Protein abundance in immortalized mouse embryonic fibroblasts (Pfa1 line), untreated and ML210-treated (rows 1–314 of 1887)

Pfa1 cells are immortalized mouse embryonic fibroblasts in which the Gpx4 gene can be deleted by adding 4-hydroxytamoxifen. GPX4 is the glutathione peroxidase that reduces lipid hydroperoxides in membranes, and its loss triggers ferroptosis, an iron-dependent cell death driven by lipid peroxidation. Here, whole-cell protein from untreated cells and from cells exposed to the GPX4 inhibitor ML210 (0.3 µM) for 24 h or 48 h is combined into one abundance ranking.

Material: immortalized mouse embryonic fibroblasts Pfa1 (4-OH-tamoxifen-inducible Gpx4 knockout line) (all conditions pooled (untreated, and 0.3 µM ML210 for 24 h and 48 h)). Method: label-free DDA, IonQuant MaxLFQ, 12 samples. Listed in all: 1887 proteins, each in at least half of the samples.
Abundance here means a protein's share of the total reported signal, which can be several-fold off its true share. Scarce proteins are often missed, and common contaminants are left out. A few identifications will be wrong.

rank	gene name	accession	protein	amount (%)
1	H2ax	P27661	Histone H2AX	5.4
2	H2bc18	Q64525	Histone H2B type 2-B	4.3
3	Actg1	P63260	Actin, cytoplasmic 2	3.5
4	H4c1	P62806	Histone H4	3.3
5	H3c2	P84228	Histone H3.2	2.2
6	Eef1a1	P10126	Elongation factor 1-alpha 1	1.8
7	Vim	P20152	Vimentin	1.5
8	Gapdh	P16858	Glyceraldehyde-3-phosphate dehydrogenase	1.4
9	Rps27a	P62983	Ubiquitin-ribosomal protein eS31 fusion protein	1
10	Tuba1a	P68369	Tubulin alpha-1A chain	0.9
11	Hsp90ab1	P11499	Heat shock protein HSP 90-beta	0.9
12	Nme1	P15532	Nucleoside diphosphate kinase A	0.84
13	Tubb5	P99024	Tubulin beta-5 chain	0.72
14	Npm1	Q61937	Nucleophosmin	0.63
15	Tuba4a	P68368	Tubulin alpha-4A chain	0.63
16	H1-2	P15864	Histone H1.2	0.63
17	Hspa8	P63017	Heat shock cognate 71 kDa protein	0.6
18	H1-5	P43276	Histone H1.5	0.44
19	Hspd1	P63038	60 kDa heat shock protein, mitochondrial	0.42
20	Rps25	P62852	Small ribosomal subunit protein eS25	0.42
21	H1-4	P43274	Histone H1.4	0.41
22	Hspe1	Q64433	10 kDa heat shock protein, mitochondrial	0.41
23	Mdh2	P08249	Malate dehydrogenase, mitochondrial	0.37
24	S100a4	P07091	Protein S100-A4	0.37
25	Ldha	P06151	L-lactate dehydrogenase A chain	0.36
26	Hspa5	P20029	Endoplasmic reticulum chaperone BiP	0.35
27	Pkm	P52480	Pyruvate kinase PKM	0.35
28	Lgals1	P16045	Galectin-1	0.33
29	Anxa2	P07356	Annexin A2	0.31
30	Eef2	P58252	Elongation factor 2	0.3
31	Slc25a4	P48962	ADP/ATP translocase 1	0.3
32	Rpl14	Q9CR57	Large ribosomal subunit protein eL14	0.3
33	Rps12	P63323	Small ribosomal subunit protein eS12	0.29
34	Rpl6	P47911	Large ribosomal subunit protein eL6	0.27
35	Mif	P34884	Macrophage migration inhibitory factor	0.27
36	Serpinh1	P19324	Serpin H1	0.27
37	Cct8	P42932	T-complex protein 1 subunit theta	0.26
38	Rpsa	P14206	Small ribosomal subunit protein uS2	0.26
39	Prdx1	P35700	Peroxiredoxin-1	0.26
40	Cfl1	P18760	Cofilin-1	0.26
41	Rps16	P14131	Small ribosomal subunit protein uS9	0.26
42	Rpl18	P35980	Large ribosomal subunit protein eL18	0.26
43	Ncl	P09405	Nucleolin	0.26
44	Hnrnpk	P61979	Heterogeneous nuclear ribonucleoprotein K	0.26
45	H2az1	P0C0S6	Histone H2A.Z	0.26
46	Hspa9	P38647	Stress-70 protein, mitochondrial	0.26
47	Eef1b	O70251	Elongation factor 1-beta	0.25
48	Atp5f1a	Q03265	ATP synthase F(1) complex subunit alpha, mitochondrial	0.25
49	Rpl31	P62900	Large ribosomal subunit protein eL31	0.25
50	Rpl8	P62918	Large ribosomal subunit protein uL2	0.25
51	Rps18	P62270	Small ribosomal subunit protein uS13	0.24
52	Rps3a	P97351	Small ribosomal subunit protein eS1	0.24
53	Rps8	P62242	Small ribosomal subunit protein eS8	0.24
54	Hnrnpa2b1	O88569	Heterogeneous nuclear ribonucleoproteins A2/B1	0.24
55	Rpl23a	P62751	Large ribosomal subunit protein uL23	0.23
56	Rpl29	P47915	Large ribosomal subunit protein eL29	0.23
57	Pfn1	P62962	Profilin-1	0.23
58	Eif4a1	P60843	Eukaryotic initiation factor 4A-I	0.23
59	Rpl27a	P14115	Large ribosomal subunit protein uL15	0.23
60	S100a6	P14069	Protein S100-A6	0.23
61	Rplp0	P14869	Large ribosomal subunit protein uL10	0.23
62	Hnrnpu	Q8VEK3	Heterogeneous nuclear ribonucleoprotein U	0.22
63	Rpl7	P14148	Large ribosomal subunit protein uL30	0.22
64	Rps6	P62754	Small ribosomal subunit protein eS6	0.22
65	Cct5	P80316	T-complex protein 1 subunit epsilon	0.22
66	H1-3	P43277	Histone H1.3	0.22
67	Slc25a3	Q8VEM8	Solute carrier family 25 member 3	0.22
68	Rpl13	P47963	Large ribosomal subunit protein eL13	0.21
69	Slc25a5	P51881	ADP/ATP translocase 2	0.21
70	Flnb	Q80X90	Filamin-B	0.21
71	Rpl23	P62830	Large ribosomal subunit protein uL14	0.21
72	Ran	P62827	GTP-binding nuclear protein Ran	0.21
73	Ppia	P17742	Peptidyl-prolyl cis-trans isomerase A	0.21
74	Rps20	P60867	Small ribosomal subunit protein uS10	0.21
75	Eef1d	P57776	Elongation factor 1-delta	0.2
76	Calr	P14211	Calreticulin	0.2
77	Rplp1	P47955	Large ribosomal subunit protein P1	0.2
78	Rpl4	Q9D8E6	Large ribosomal subunit protein uL4	0.2
79	Rpl34	Q9D1R9	Large ribosomal subunit protein eL34	0.2
80	Rpl7a	P12970	Large ribosomal subunit protein eL8	0.2
81	Rps2	P25444	Small ribosomal subunit protein uS5	0.2
82	Ywhae	P62259	14-3-3 protein epsilon	0.2
83	Hnrnpab	Q99020	Heterogeneous nuclear ribonucleoprotein A/B	0.19
84	Eef1g	Q9D8N0	Elongation factor 1-gamma	0.19
85	Hnrnpa1	P49312	Heterogeneous nuclear ribonucleoprotein A1	0.19
86	Rpl3	P27659	Large ribosomal subunit protein uL3	0.19
87	Atp5f1b	P56480	ATP synthase F(1) complex catalytic subunit beta, mitochondrial	0.19
88	Rpl22	P67984	Large ribosomal subunit protein eL22	0.19
89	Rps14	P62264	Small ribosomal subunit protein uS11	0.19
90	Rpl32	P62911	Large ribosomal subunit protein eL32	0.18
91	Hmgb1	P63158	High mobility group protein B1	0.18
92	Rpl12	P35979	Large ribosomal subunit protein uL11	0.18
93	Rps9	Q6ZWN5	Small ribosomal subunit protein uS4	0.18
94	Tpm1	P58771	Tropomyosin alpha-1 chain	0.18
95	Esd	Q9R0P3	S-formylglutathione hydrolase	0.18
96	Eef1a2	P62631	Elongation factor 1-alpha 2	0.18
97	Pgk1	P09411	Phosphoglycerate kinase 1	0.17
98	Eno1	P17182	Alpha-enolase	0.17
99	Rpl27	P61358	Large ribosomal subunit protein eL27	0.17
100	Rpl35	Q6ZWV7	Large ribosomal subunit protein uL29	0.17
101	Anxa1	P10107	Annexin A1	0.17
102	Hsp90aa1	P07901	Heat shock protein HSP 90-alpha	0.17
103	Rpl10a	P53026	Large ribosomal subunit protein uL1	0.17
104	Cct4	P80315	T-complex protein 1 subunit delta	0.17
105	Rpl5	P47962	Large ribosomal subunit protein uL18	0.17
106	Rpl18a	P62717	Large ribosomal subunit protein eL20	0.17
107	Rpl13a	P19253	Large ribosomal subunit protein uL13	0.17
108	Rpl21	O09167	Large ribosomal subunit protein eL21	0.17
109	Prdm16	A2A935	Histone-lysine N-methyltransferase PRDM16	0.17
110	Rpl26	P61255	Large ribosomal subunit protein uL24	0.16
111	Msn	P26041	Moesin	0.16
112	Aldoa	P05064	Fructose-bisphosphate aldolase A	0.16
113	Rps5	P97461	Small ribosomal subunit protein uS7	0.16
114	Rps3	P62908	Small ribosomal subunit protein uS3	0.16
115	Pdia3	P27773	Protein disulfide-isomerase A3	0.16
116	Lrrc59	Q922Q8	Leucine-rich repeat-containing protein 59	0.16
117	Rps4x	P62702	Small ribosomal subunit protein eS4	0.16
118	Rps7	P62082	Small ribosomal subunit protein eS7	0.16
119	Hnrnpf	Q9Z2X1	Heterogeneous nuclear ribonucleoprotein F	0.16
120	Cs	Q9CZU6	Citrate synthase, mitochondrial	0.16
121	Ptma	P26350	Prothymosin alpha	0.16
122	Rps10	P63325	Small ribosomal subunit protein eS10	0.16
123	H2ac4	C0HKE1	Histone H2A type 1-B	0.15
124	Pabpc1	P29341	Polyadenylate-binding protein 1	0.15
125	Rps13	P62301	Small ribosomal subunit protein uS15	0.15
126	Canx	P35564	Calnexin	0.15
127	Rps27	Q6ZWU9	Small ribosomal subunit protein eS27	0.15
128	Rpl17	Q9CPR4	Large ribosomal subunit protein uL22	0.15
129	Fau	P62862	Ubiquitin-like FUBI-ribosomal protein eS30 fusion protein	0.15
130	Rps19	Q9CZX8	Small ribosomal subunit protein eS19	0.15
131	Cct3	P80318	T-complex protein 1 subunit gamma	0.15
132	Rps28	P62858	Small ribosomal subunit protein eS28	0.15
133	Nab2	Q61127	NGFI-A-binding protein 2	0.15
134	Rps26	P62855	Small ribosomal subunit protein eS26	0.15
135	Mrps25	Q9D125	Small ribosomal subunit protein mS25	0.15
136	Arhgdia	Q99PT1	Rho GDP-dissociation inhibitor 1	0.15
137	Plec	Q9QXS1	Plectin	0.14
138	Rpl10	Q6ZWV3	Large ribosomal subunit protein uL16	0.14
139	Lmna	P48678	Prelamin-A/C	0.14
140	Pcbp1	P60335	Poly(rC)-binding protein 1	0.14
141	Hnrnpm	Q9D0E1	Heterogeneous nuclear ribonucleoprotein M	0.14
142	Actn1	Q7TPR4	Alpha-actinin-1	0.14
143	Rpl11	Q9CXW4	Large ribosomal subunit protein uL5	0.14
144	Rpl24	Q8BP67	Large ribosomal subunit protein eL24	0.14
145	Rps15a	P62245	Small ribosomal subunit protein uS8	0.14
146	Hnrnpc	Q9Z204	Heterogeneous nuclear ribonucleoproteins C1/C2	0.14
147	Erh	P84089	Enhancer of rudimentary homolog	0.14
148	Rps23	P62267	Small ribosomal subunit protein uS12	0.14
149	Rpl19	P84099	Large ribosomal subunit protein eL19	0.13
150	Gclm	O09172	Glutamate--cysteine ligase regulatory subunit	0.13
151	Phgdh	Q61753	D-3-phosphoglycerate dehydrogenase	0.13
152	Rpl15	Q9CZM2	Large ribosomal subunit protein eL15	0.13
153	Hsph1	Q61699	Heat shock protein 105 kDa	0.13
154	Myl6	Q60605	Myosin light polypeptide 6	0.13
155	Srsf3	P84104	Serine/arginine-rich splicing factor 3	0.13
156	Hsp90b1	P08113	Endoplasmin	0.13
157	S100a11	P50543	Protein S100-A11	0.13
158	Cct2	P80314	T-complex protein 1 subunit beta	0.12
159	Rpl9	P51410	Large ribosomal subunit protein uL6	0.12
160	Ddx5	Q61656	Probable ATP-dependent RNA helicase DDX5	0.12
161	Paics	Q9DCL9	Bifunctional phosphoribosylaminoimidazole carboxylase/phosphoribosylaminoimidazole succinocarboxamide synthetase	0.12
162	Pcbp2	Q61990	Poly(rC)-binding protein 2	0.12
163	Rps11	P62281	Small ribosomal subunit protein uS17	0.12
164	Cltc	Q68FD5	Clathrin heavy chain 1	0.12
165	Vdac1	Q60932	Non-selective voltage-gated ion channel VDAC1	0.12
166	Ywhaz	P63101	14-3-3 protein zeta/delta	0.12
167	Tcp1	P11983	T-complex protein 1 subunit alpha	0.12
168	Cct6a	P80317	T-complex protein 1 subunit zeta	0.12
169	Rpl28	P41105	Large ribosomal subunit protein eL28	0.12
170	Flna	Q8BTM8	Filamin-A	0.12
171	Set	Q9EQU5	Protein SET	0.12
172	P4hb	P09103	Protein disulfide-isomerase	0.12
173	Rpl36	P47964	Large ribosomal subunit protein eL36	0.12
174	Pa2g4	P50580	Proliferation-associated protein 2G4	0.11
175	Eif5a	P63242	Eukaryotic translation initiation factor 5A-1	0.11
176	Rpl36a	P83882	Large ribosomal subunit protein eL42	0.11
177	Grsf1	Q8C5Q4	G-rich sequence factor 1	0.11
178	Umps	P13439	Uridine 5'-monophosphate synthase	0.11
179	Anxa5	P48036	Annexin A5	0.11
180	Rack1	P68040	Small ribosomal subunit protein RACK1	0.11
181	Tagln2	Q9WVA4	Transgelin-2	0.11
182	Ptges3	Q9R0Q7	Prostaglandin E synthase 3	0.11
183	Nme2	Q01768	Nucleoside diphosphate kinase B	0.11
184	Eif4h	Q9WUK2	Eukaryotic translation initiation factor 4H	0.11
185	Mybbp1a	Q7TPV4	Myb-binding protein 1A	0.11
186	Fscn1	Q61553	Fascin	0.11
187	Rpl30	P62889	Large ribosomal subunit protein eL30	0.11
188	Trmt112	Q9DCG9	Multifunctional methyltransferase subunit TRM112-like protein	0.11
189	Myh9	Q8VDD5	Myosin-9	0.11
190	Rplp2	P99027	Large ribosomal subunit protein P2	0.1
191	H3-5	P02301	Histone H3.3C	0.1
192	Rtn4	Q99P72	Reticulon-4	0.1
193	Ptbp1	P17225	Polypyrimidine tract-binding protein 1	0.1
194	Kpnb1	P70168	Importin subunit beta-1	0.1
195	Cct7	P80313	T-complex protein 1 subunit eta	0.1
196	Ywhag	P61982	14-3-3 protein gamma	0.099
197	Rpl38	Q9JJI8	Large ribosomal subunit protein eL38	0.098
198	Vcp	Q01853	Transitional endoplasmic reticulum ATPase	0.098
199	Flnc	Q8VHX6	Filamin-C	0.098
200	Rac1	P63001	Ras-related C3 botulinum toxin substrate 1	0.097
201	Hnrnpl	Q8R081	Heterogeneous nuclear ribonucleoprotein L	0.097
202	Sfpq	Q8VIJ6	Splicing factor, proline- and glutamine-rich	0.097
203	Hnrnph1	O35737	Heterogeneous nuclear ribonucleoprotein H	0.096
204	Npm3	Q9CPP0	Nucleoplasmin-3	0.096
205	Hist2h2aa1	Q6GSS7	Histone H2A type 2-A	0.095
206	Shmt2	Q9CZN7	Serine hydroxymethyltransferase, mitochondrial	0.095
207	Phb1	P67778	Prohibitin 1	0.094
208	Nap1l1	P28656	Nucleosome assembly protein 1-like 1	0.093
209	Dnajc7	Q9QYI3	DnaJ homolog subfamily C member 7	0.093
210	Stip1	Q60864	Stress-induced-phosphoprotein 1	0.092
211	Hint1	P70349	Adenosine 5'-monophosphoramidase HINT1	0.091
212	Ahcy	P50247	Adenosylhomocysteinase	0.089
213	Btf3	Q64152	Transcription factor BTF3	0.087
214	Gsto1	O09131	Glutathione S-transferase omega-1	0.087
215	Mia3	Q8BI84	Transport and Golgi organization protein 1 homolog	0.086
216	Srsf1	Q6PDM2	Serine/arginine-rich splicing factor 1	0.086
217	Cnbp	P53996	CCHC-type zinc finger nucleic acid binding protein	0.086
218	Phb2	O35129	Prohibitin-2	0.085
219	Srsf7	Q8BL97	Serine/arginine-rich splicing factor 7	0.084
220	Ssr1	Q9CY50	Translocon-associated protein subunit alpha	0.084
221	Caprin1	Q60865	Caprin-1	0.084
222	Smc4	Q8CG47	Structural maintenance of chromosomes protein 4	0.083
223	C1qbp	O35658	Complement component 1 Q subcomponent-binding protein, mitochondrial	0.083
224	Atp5po	Q9DB20	ATP synthase peripheral stalk subunit OSCP, mitochondrial	0.082
225	Naca	P70670	Nascent polypeptide-associated complex subunit alpha, muscle-specific form	0.082
226	Serbp1	Q9CY58	SERPINE1 mRNA-binding protein 1	0.082
227	Gnb2	P62880	Guanine nucleotide-binding protein G(I)/G(S)/G(T) subunit beta-2	0.082
228	Uba1	Q02053	Ubiquitin-like modifier-activating enzyme 1	0.082
229	Tubb4b	P68372	Tubulin beta-4B chain	0.081
230	Anp32a	O35381	Acidic leucine-rich nuclear phosphoprotein 32 family member A	0.081
231	Srsf6	Q3TWW8	Serine/arginine-rich splicing factor 6	0.081
232	Pdia6	Q922R8	Protein disulfide-isomerase A6	0.08
233	Tardbp	Q921F2	TAR DNA-binding protein 43	0.079
234	Col1a1	P11087	Collagen alpha-1(I) chain	0.079
235	Hnrnpa3	Q8BG05	Heterogeneous nuclear ribonucleoprotein A3	0.078
236	Kpna2	P52293	Importin subunit alpha-1	0.077
237	Ybx1	P62960	Y-box-binding protein 1	0.075
238	Sumo2	P61957	Small ubiquitin-related modifier 2	0.075
239	Rps17	P63276	Small ribosomal subunit protein eS17	0.075
240	Rab1a	P62821	Ras-related protein Rab-1A	0.074
241	Hnrnpd	Q60668	Heterogeneous nuclear ribonucleoprotein D0	0.074
242	Ddx39b	Q9Z1N5	Spliceosome RNA helicase Ddx39b	0.074
243	St13	Q99L47	Hsc70-interacting protein	0.074
244	Vars1	Q9Z1Q9	Valine--tRNA ligase	0.073
245	Snrpd2	P62317	Small nuclear ribonucleoprotein Sm D2	0.073
246	Aldh18a1	Q9Z110	Delta-1-pyrroline-5-carboxylate synthase	0.072
247	Tkt	P40142	Transketolase	0.072
248	S100a10	P08207	Protein S100-A10	0.071
249	Pcna	P17918	Proliferating cell nuclear antigen	0.071
250	Tpt1	P63028	Translationally-controlled tumor protein	0.071
251	Ube2n	P61089	Ubiquitin-conjugating enzyme E2 N	0.071
252	Clic1	Q9Z1Q5	Chloride intracellular channel protein 1	0.071
253	G3bp1	P97855	Ras GTPase-activating protein-binding protein 1	0.07
254	Fus	P56959	RNA-binding protein FUS	0.07
255	Septin11	Q8C1B7	Septin-11	0.07
256	Got2	P05202	Aspartate aminotransferase, mitochondrial	0.07
257	Atp5pb	Q9CQQ7	ATP synthase peripheral stalk subunit b, mitochondrial	0.07
258	Col3a1	P08121	Collagen alpha-1(III) chain	0.07
259	Ddx3x	Q62167	ATP-dependent RNA helicase DDX3X	0.07
260	Hmgb2	P30681	High mobility group protein B2	0.069
261	Pdap1	Q3UHX2	28 kDa heat- and acid-stable phosphoprotein	0.069
262	Tubb6	Q922F4	Tubulin beta-6 chain	0.069
263	Nolc1	E9Q5C9	Nucleolar and coiled-body phosphoprotein 1	0.069
264	Gart	Q64737	Trifunctional purine biosynthetic protein adenosine-3	0.068
265	Anxa3	O35639	Annexin A3	0.068
266	Hspa1l	P16627	Heat shock 70 kDa protein 1-like	0.068
267	Pgd	Q9DCD0	6-phosphogluconate dehydrogenase, decarboxylating	0.068
268	Mcm3	P25206	DNA replication licensing factor MCM3	0.067
269	Tln2	Q71LX4	Talin-2	0.067
270	Ddx21	Q9JIK5	Nucleolar RNA helicase 2	0.067
271	Ppib	P24369	Peptidyl-prolyl cis-trans isomerase B	0.066
272	Cnn3	Q9DAW9	Calponin-3	0.066
273	Tor1aip1	Q921T2	Torsin-1A-interacting protein 1	0.066
274	Banf1	O54962	Barrier-to-autointegration factor	0.066
275	Ppp2r1a	Q76MZ3	Serine/threonine-protein phosphatase 2A 65 kDa regulatory subunit A alpha isoform	0.065
276	Fbl	P35550	rRNA 2'-O-methyltransferase fibrillarin	0.065
277	Anp32b	Q9EST5	Acidic leucine-rich nuclear phosphoprotein 32 family member B	0.065
278	Tgm2	P21981	Protein-glutamine gamma-glutamyltransferase 2	0.065
279	Ube2d3	P61079	Ubiquitin-conjugating enzyme E2 D3	0.065
280	Rbm19	Q8R3C6	Probable RNA-binding protein 19	0.064
281	Dnaja2	Q9QYJ0	DnaJ homolog subfamily A member 2	0.064
282	Hyou1	Q9JKR6	Hypoxia up-regulated protein 1	0.064
283	Dhx9	O70133	ATP-dependent RNA helicase A	0.063
284	Fkbp11	Q9D1M7	Peptidyl-prolyl cis-trans isomerase FKBP11	0.063
285	Psma5	Q9Z2U1	Proteasome subunit alpha type-5	0.063
286	Eif3b	Q8JZQ9	Eukaryotic translation initiation factor 3 subunit B	0.063
287	Aldh2	P47738	Aldehyde dehydrogenase, mitochondrial	0.063
288	Srsf2	Q62093	Serine/arginine-rich splicing factor 2	0.063
289	Fasn	P19096	Fatty acid synthase	0.063
290	Iqgap1	Q9JKF1	Ras GTPase-activating-like protein IQGAP1	0.063
291	Ahsa1	Q8BK64	Activator of 90 kDa heat shock protein ATPase homolog 1	0.062
292	Psmd1	Q3TXS7	26S proteasome non-ATPase regulatory subunit 1	0.062
293	Calu	O35887	Calumenin	0.062
294	Tomm22	Q9CPQ3	Mitochondrial import receptor subunit TOM22 homolog	0.062
295	Alox5	P48999	Polyunsaturated fatty acid 5-lipoxygenase	0.062
296	Ube2l3	P68037	Ubiquitin-conjugating enzyme E2 L3	0.061
297	Ppid	Q9CR16	Peptidyl-prolyl cis-trans isomerase D	0.061
298	Tpm4	Q6IRU2	Tropomyosin alpha-4 chain	0.061
299	Cdk1	P11440	Cyclin-dependent kinase 1	0.061
300	Ola1	Q9CZ30	Obg-like ATPase 1	0.061
301	Hspa4	Q61316	Heat shock 70 kDa protein 4	0.06
302	Hmgn2	P09602	Non-histone chromosomal protein HMG-17	0.06
303	Eif4g1	Q6NZJ6	Eukaryotic translation initiation factor 4 gamma 1	0.06
304	Fn1	P11276	Fibronectin	0.06
305	Tmpo	Q61033	Lamina-associated polypeptide 2, isoforms alpha/zeta	0.059
306	Atp5f1d	Q9D3D9	ATP synthase F(1) complex subunit delta, mitochondrial	0.059
307	Fdps	Q920E5	Farnesyl pyrophosphate synthase	0.058
308	Snrpd3	P62320	Small nuclear ribonucleoprotein Sm D3	0.058
309	Rpl35a	O55142	Large ribosomal subunit protein eL33	0.058
310	Psat1	Q99K85	Phosphoserine aminotransferase	0.058
311	Rars1	Q9D0I9	Arginine--tRNA ligase, cytoplasmic	0.058
312	Eif3a	P23116	Eukaryotic translation initiation factor 3 subunit A	0.057
313	Ndufa4	Q62425	Cytochrome c oxidase subunit NDUFA4	0.057
314	Nars1	Q8BP47	Asparagine--tRNA ligase, cytoplasmic	0.057

Core histones, cytoplasmic actin, vimentin, glycolytic enzymes, heat-shock chaperones and ribosomal proteins fill the top of the list, as expected for a proliferating cultured cell extract. Fibroblast-typical proteins such as S100-A4, galectin-1 and the collagen chaperone Serpin H1 are also among the more abundant entries. Because treated and untreated cells are pooled, ferroptosis-related changes are averaged into the ranking.